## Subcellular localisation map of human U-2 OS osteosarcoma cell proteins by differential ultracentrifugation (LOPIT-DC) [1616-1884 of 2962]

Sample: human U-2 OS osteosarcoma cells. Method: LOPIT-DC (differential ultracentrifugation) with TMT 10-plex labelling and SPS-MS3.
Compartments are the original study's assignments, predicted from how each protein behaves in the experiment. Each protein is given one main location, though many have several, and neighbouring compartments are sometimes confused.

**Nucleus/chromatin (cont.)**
Gene name	Description	Note
HAUS7	HAUS augmin-like complex subunit 7	annotated in UniProt as cytoplasm and cytoskeleton
HCFC1	Host cell factor 1	
HDAC1	Histone deacetylase 1	
HDAC2	Histone deacetylase 2	
HEATR1	HEAT repeat-containing protein 1	
HECTD4	Probable E3 ubiquitin-protein ligase HECTD4	annotated in UniProt as membrane
HELLS	Lymphoid-specific helicase	
HIRA	Protein HIRA	
HLTF	Helicase-like transcription factor	
HMG20A	High mobility group protein 20A	
HMG20B	SWI/SNF-related matrix-associated actin-dependent regulator of chromatin subfamily E member 1-related	
HMGB1	High mobility group protein B1	
HMGB2	High mobility group protein B2	
HMGB3	High mobility group protein B3	
HMGN2	Non-histone chromosomal protein HMG-17	
HMGN5	High mobility group nucleosome-binding domain-containing protein 5	
HNRNPA0	Heterogeneous nuclear ribonucleoprotein A0	
HNRNPA1	Heterogeneous nuclear ribonucleoprotein A1	
HNRNPA2B1	Heterogeneous nuclear ribonucleoproteins A2/B1	
HNRNPA3	Heterogeneous nuclear ribonucleoprotein A3	
HNRNPAB	Heterogeneous nuclear ribonucleoprotein A/B	
HNRNPC	Heterogeneous nuclear ribonucleoproteins C1/C2	
HNRNPD	Heterogeneous nuclear ribonucleoprotein D0	
HNRNPDL	Heterogeneous nuclear ribonucleoprotein D-like	
HNRNPH1	Heterogeneous nuclear ribonucleoprotein H	
HNRNPH2	Heterogeneous nuclear ribonucleoprotein H2	
HNRNPH3	Heterogeneous nuclear ribonucleoprotein H3	
HNRNPK	Heterogeneous nuclear ribonucleoprotein K	
HNRNPL	Heterogeneous nuclear ribonucleoprotein L	
HNRNPLL	Heterogeneous nuclear ribonucleoprotein L-like	
HNRNPM	Heterogeneous nuclear ribonucleoprotein M	
HNRNPR	Heterogeneous nuclear ribonucleoprotein R	
HNRNPU	Heterogeneous nuclear ribonucleoprotein U	
HNRNPUL1	Heterogeneous nuclear ribonucleoprotein U-like protein 1	
HNRNPUL2	Heterogeneous nuclear ribonucleoprotein U-like protein 2	
HOOK3	Protein Hook homolog 3	annotated in UniProt as cytoplasm and cytoskeleton
HOXB7	Homeobox protein Hox-B7	
HP1BP3	Heterochromatin protein 1-binding protein 3	
HPF1	Histone PARylation factor 1	
HYPK	Huntingtin-interacting protein K	
ICE2	Little elongation complex subunit 2	
IFI16	Gamma-interferon-inducible protein 16	
IFT56	Intraflagellar transport protein 56	annotated in UniProt as cell projection and cilium
IFT81	Intraflagellar transport protein 81 homolog	annotated in UniProt as cell projection and cilium
IFT88	Intraflagellar transport protein 88 homolog	annotated in UniProt as cytoplasm and cytoskeleton
IGHMBP2	DNA-binding protein SMUBP-2	
IK	Protein Red	
ILF2	Interleukin enhancer-binding factor 2	
ILF3	Interleukin enhancer-binding factor 3	
ILKAP	Integrin-linked kinase-associated serine/threonine phosphatase 2C	annotated in UniProt as cytoplasm
IMP3	U3 small nucleolar ribonucleoprotein protein IMP3	
IMP4	U3 small nucleolar ribonucleoprotein protein IMP4	
INCENP	Inner centromere protein	
ING1	Inhibitor of growth protein 1	
ING5	Inhibitor of growth protein 5	
INO80B	INO80 complex subunit B	
INTS1	Integrator complex subunit 1	
INTS10	Integrator complex subunit 10	
INTS11	Integrator complex subunit 11	
INTS12	Integrator complex subunit 12	
INTS13	Integrator complex subunit 13	
INTS14	Integrator complex subunit 14	
INTS2	Integrator complex subunit 2	
INTS3	Integrator complex subunit 3	
INTS4	Integrator complex subunit 4	
INTS5	Integrator complex subunit 5	
INTS6	Integrator complex subunit 6	
INTS7	Integrator complex subunit 7	
INTS9	Integrator complex subunit 9	
IRF2BPL	Probable E3 ubiquitin-protein ligase IRF2BPL	
ISL2	Insulin gene enhancer protein ISL-2	
ISY1	Pre-mRNA-splicing factor ISY1 homolog	
JADE1	Protein Jade-1	
JMJD1C	Probable JmjC domain-containing histone demethylation protein 2C	
JUNB	Transcription factor JunB	
JUND	Transcription factor JunD	
KANSL3	KAT8 regulatory NSL complex subunit 3	
KAT2A	Histone acetyltransferase KAT2A	
KAT7	Histone acetyltransferase KAT7	
KCTD14	BTB/POZ domain-containing protein KCTD14	
KCTD15	BTB/POZ domain-containing protein KCTD15	
KCTD18	BTB/POZ domain-containing protein KCTD18	
KDM1A	Lysine-specific histone demethylase 1A	
KDM2A	Lysine-specific demethylase 2A	
KDM6A	Lysine-specific demethylase 6A	
KHDC4	KH homology domain-containing protein 4	
KHDRBS1	KH domain-containing, RNA-binding, signal transduction-associated protein 1	
KHDRBS3	KH domain-containing, RNA-binding, signal transduction-associated protein 3	
KHSRP	Far upstream element-binding protein 2	
KIAA1210	Acrosomal protein KIAA1210	annotated in UniProt as cytoplasmic vesicle and secretory vesicle
KIF14	Kinesin-like protein KIF14	
KIF18A	Kinesin-like protein KIF18A	
KIF18B	Kinesin-like protein KIF18B	
KIF1C	Kinesin-like protein KIF1C	annotated in UniProt as cytoplasm and cytoskeleton
KIF20A	Kinesin-like protein KIF20A	annotated in UniProt as Golgi and cytoplasm
KIF20B	Kinesin-like protein KIF20B	
KIF22	Kinesin-like protein KIF22	
KIF23	Kinesin-like protein KIF23	
KIF24	Kinesin-like protein KIF24	annotated in UniProt as cytoplasm and cytoskeleton
KIF2C	Kinesin-like protein KIF2C	
KIF4A	Chromosome-associated kinesin KIF4A	
KIFC1	Kinesin-like protein KIFC1	
KLF16	Krueppel-like factor 16	
KLHDC4	Kelch domain-containing protein 4	
KLHL7	Kelch-like protein 7	
KMT2A	Histone-lysine N-methyltransferase 2A	
KMT2B	Histone-lysine N-methyltransferase 2B	
KMT2D	Histone-lysine N-methyltransferase 2D	
KNSTRN	Small kinetochore-associated protein	
KRI1	Protein KRI1 homolog	
KRR1	KRR1 small subunit processome component homolog	
LAS1L	Ribosomal biogenesis protein LAS1L	
LCA5	Lebercilin	annotated in UniProt as cytoplasm and cytoskeleton
LDB1	LIM domain-binding protein 1	
LENG8	Leukocyte receptor cluster member 8	
LIG3	DNA ligase 3	
LIMK2	LIM domain kinase 2	
LLPH	Protein LLP homolog	
LMNB1	Lamin-B1	
LMNB2	Lamin-B2	
LRWD1	Leucine-rich repeat and WD repeat-containing protein 1	
LSM4	U6 snRNA-associated Sm-like protein LSm4	
LSM6	U6 snRNA-associated Sm-like protein LSm6	
LSM8	U6 snRNA-associated Sm-like protein LSm8	
LTN1	E3 ubiquitin-protein ligase listerin	annotated in UniProt as cytoplasm and cytosol
LUC7L3	Luc7-like protein 3	
LYAR	Cell growth-regulating nucleolar protein	
MACROH2A1	Core histone macro-H2A.1	
MACROH2A2	Core histone macro-H2A.2	
MAGEA1	Melanoma-associated antigen 1	
MAGEA11	Melanoma-associated antigen 11	
MAGOH	Protein mago nashi homolog	
MAK16	Protein MAK16 homolog	
MAP1A	Microtubule-associated protein 1A	annotated in UniProt as cytoplasm and cytoskeleton
MAP1B	Microtubule-associated protein 1B	annotated in UniProt as cytoplasm and cytoskeleton
MAP1S	Microtubule-associated protein 1S	
MAP2	Microtubule-associated protein 2	annotated in UniProt as cytoplasm and cytoskeleton
MAP4	Microtubule-associated protein 4	annotated in UniProt as cytoplasm and cytoskeleton
MAP4K5	Mitogen-activated protein kinase kinase kinase kinase 5	annotated in UniProt as cytoplasm
MAP7	Ensconsin	annotated in UniProt as cytoplasm and perinuclear region
MAP7D3	MAP7 domain-containing protein 3	annotated in UniProt as cytoplasm and cytoskeleton
MATR3	Matrin-3	
MAX	Protein max	
MBD1	Methyl-CpG-binding domain protein 1	
MBD2	Methyl-CpG-binding domain protein 2	
MBD3	Methyl-CpG-binding domain protein 3	
MCM10	Protein MCM10 homolog	
MCTS1	Malignant T-cell-amplified sequence 1	annotated in UniProt as cytoplasm
MDC1	Mediator of DNA damage checkpoint protein 1	
MDN1	Midasin	
MEAF6	Chromatin modification-related protein MEAF6	
MECP2	Methyl-CpG-binding protein 2	
MED1	Mediator of RNA polymerase II transcription subunit 1	
MED10	Mediator of RNA polymerase II transcription subunit 10	
MED12	Mediator of RNA polymerase II transcription subunit 12	
MED14	Mediator of RNA polymerase II transcription subunit 14	
MED16	Mediator of RNA polymerase II transcription subunit 16	
MED17	Mediator of RNA polymerase II transcription subunit 17	
MED22	Mediator of RNA polymerase II transcription subunit 22	
MED23	Mediator of RNA polymerase II transcription subunit 23	
MED24	Mediator of RNA polymerase II transcription subunit 24	
MED25	Mediator of RNA polymerase II transcription subunit 25	
MED28	Mediator of RNA polymerase II transcription subunit 28	
MED30	Mediator of RNA polymerase II transcription subunit 30	
MED4	Mediator of RNA polymerase II transcription subunit 4	
MED6	Mediator of RNA polymerase II transcription subunit 6	
MED8	Mediator of RNA polymerase II transcription subunit 8	
MEF2D	Myocyte-specific enhancer factor 2D	
MEN1	Menin	
MEPCE	7SK snRNA methylphosphate capping enzyme	
METAP2	Methionine aminopeptidase 2	annotated in UniProt as cytoplasm
METTL13	eEF1A lysine and N-terminal methyltransferase	
METTL16	RNA N(6)-adenosine-methyltransferase METTL16	
MFAP1	Microfibrillar-associated protein 1	
MGA	MAX gene-associated protein	
MGMT	Methylated-DNA--protein-cysteine methyltransferase	
MIDEAS	Mitotic deacetylase-associated SANT domain protein	
MIEF1	Mitochondrial dynamics protein MIEF1	annotated in UniProt as mitochondrion
MIS18BP1	Mis18-binding protein 1	
MKI67	Proliferation marker protein Ki-67	
MKRN2	E3 ubiquitin-protein ligase makorin-2	
MLH1	DNA mismatch repair protein Mlh1	
MLH3	DNA mismatch repair protein Mlh3	
MLLT1	Protein ENL	
MMS22L	Protein MMS22-like	
MNAT1	CDK-activating kinase assembly factor MAT1	
MORC2	ATPase MORC2	
MORF4L1	Mortality factor 4-like protein 1	
MORF4L2	Mortality factor 4-like protein 2	
MPG	DNA-3-methyladenine glycosylase	
MPHOSPH10	U3 small nucleolar ribonucleoprotein protein MPP10	
MPHOSPH6	M-phase phosphoprotein 6	
MPHOSPH8	M-phase phosphoprotein 8	
MRE11	Double-strand break repair protein MRE11	
MRFAP1	MORF4 family-associated protein 1	
MRGBP	MRG/MORF4L-binding protein	
MRTO4	mRNA turnover protein 4 homolog	
MSH2	DNA mismatch repair protein Msh2	
MSH3	DNA mismatch repair protein Msh3	
MSH6	DNA mismatch repair protein Msh6	
MTA1	Metastasis-associated protein MTA1	
MTA2	Metastasis-associated protein MTA2	
MTA3	Metastasis-associated protein MTA3	
MTCL1	Microtubule cross-linking factor 1	annotated in UniProt as lateral cell membrane and apical cell membrane
MTREX	Exosome RNA helicase MTR4	
MTUS1	Microtubule-associated tumor suppressor 1	
MVP	Major vault protein	
MYBBP1A	Myb-binding protein 1A	
MYCBP	c-Myc-binding protein	
MYCBP2	E3 ubiquitin-protein ligase MYCBP2	
MYEF2	Myelin expression factor 2	
MYO18B	Unconventional myosin-XVIIIb	
NAA10	N-alpha-acetyltransferase 10	
NAA15	N-alpha-acetyltransferase 15, NatA auxiliary subunit	
NAA50	N-alpha-acetyltransferase 50	
NABP2	SOSS complex subunit B1	
NAT10	RNA cytidine acetyltransferase	
NAV1	Neuron navigator 1	annotated in UniProt as cytoplasm and cytoskeleton
NAV3	Neuron navigator 3	
NBN	Nibrin	
NCAPD2	Condensin complex subunit 1	
NCAPD3	Condensin-2 complex subunit D3	
NCAPG	Condensin complex subunit 3	
NCAPG2	Condensin-2 complex subunit G2	
NCAPH	Condensin complex subunit 2	
NCAPH2	Condensin-2 complex subunit H2	
NCBP1	Nuclear cap-binding protein subunit 1	
NCBP2	Nuclear cap-binding protein subunit 2	
NCBP3	Nuclear cap-binding protein subunit 3	
NCL	Nucleolin	
NCOA5	Nuclear receptor coactivator 5	
NDC80	Kinetochore protein NDC80 homolog	
NEK4	Serine/threonine-protein kinase Nek4	annotated in UniProt as cell projection and cilium
NEK7	Serine/threonine-protein kinase Nek7	
NELFA	Negative elongation factor A	
NELFB	Negative elongation factor B	
NELFCD	Negative elongation factor C/D	
NELFE	Negative elongation factor E	
NEMF	Ribosome quality control complex subunit NEMF	
NEPRO	Nucleolus and neural progenitor protein	
NFATC1	Nuclear factor of activated T-cells, cytoplasmic 1	
NFIA	Nuclear factor 1 A-type	
NFIC	Nuclear factor 1 C-type	
NGDN	Neuroguidin	
NHEJ1	Non-homologous end-joining factor 1	
NHP2	H/ACA ribonucleoprotein complex subunit 2	
NIFK	MKI67 FHA domain-interacting nucleolar phosphoprotein	
NIN	Ninein	annotated in UniProt as cytoplasm and cytoskeleton
NIP7	60S ribosome subunit biogenesis protein NIP7 homolog	
NIPBL	Nipped-B-like protein	
NKAPD1	Uncharacterized protein NKAPD1	
NKAPL	NKAP-like protein	
NKRF	NF-kappa-B-repressing factor	
NKTR	NK-tumor recognition protein	annotated in UniProt as cell membrane
NLE1	Notchless protein homolog 1	
NOB1	RNA-binding protein NOB1	
NOC2L	Nucleolar complex protein 2 homolog	
NOC3L	Nucleolar complex protein 3 homolog	
NOC4L	Nucleolar complex protein 4 homolog	
NOL10	Nucleolar protein 10	
NOL11	Nucleolar protein 11	
NOL6	Nucleolar protein 6	
NOL7	U3 small nucleolar RNA-associated protein NOL7	
NOL8	Nucleolar protein 8	
NOL9	Polynucleotide 5'-hydroxyl-kinase NOL9	
NOLC1	Nucleolar and coiled-body phosphoprotein 1	
NOM1	Nucleolar MIF4G domain-containing protein 1	
NOP10	H/ACA ribonucleoprotein complex subunit 3	
NOP14	Nucleolar protein 14	